TIF3D1 – Eukaryotic translation initiation factor 3 subunit D, Arabidopsis thaliana [P56820]

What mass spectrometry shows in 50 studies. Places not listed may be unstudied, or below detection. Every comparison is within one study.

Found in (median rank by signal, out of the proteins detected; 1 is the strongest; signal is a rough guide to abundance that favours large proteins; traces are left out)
• mature pollen: #400 of 3700 (1 study)
• seed: #1000 of 4600 (2 studies, 620 to 1400)
• embryo: #760 of 1900 (1 study)
• cultured cells: #1400 of 4700 (2 studies, 1100 to 1600)
• shoot: #1500 of 4400 (5 studies, 1100 to 2900)
• rosette: #1400 of 3800 (3 studies, 1200 to 2400)
• dry seed: #1200 of 2800 (1 study)
• leaf: #1200 of 2600 (7 studies, 770 to 1700)
• seedling: #1500 of 4000 (19 studies, middle half 1100 to 1900)
• root: #2200 of 6600 (5 studies, 1200 to 4900)
• leaf epidermis (Arabidopsis thaliana with Fusarium graminearum): #1800 of 3600 (1 study)
• whole plant: #2100 of 4600 (5 studies, 840 to 2600)
• seedling (Arabidopsis thaliana with Actinacidiphila cocklensis): #1500 of 2400 (1 study)
• seedling (Arabidopsis thaliana with Actinacidiphila bryophytorum): #1600 of 2400 (1 study)
• cell suspension culture: #2300 of 4800 (1 study)
• leaf epidermis: #2500 of 3700 (1 study)

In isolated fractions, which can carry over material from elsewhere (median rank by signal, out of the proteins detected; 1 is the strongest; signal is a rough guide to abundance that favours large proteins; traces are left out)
• cell suspension culture, soluble fraction: #610 of 6000 (1 study)

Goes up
• phosphate vs phosphate-starved [Arabidopsis thaliana suspension cell cultures]: 1.5× (n=4)

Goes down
• carbon starvation vs control with carbon [Arabidopsis thaliana Col-0 plants]: 1.5× (n=4)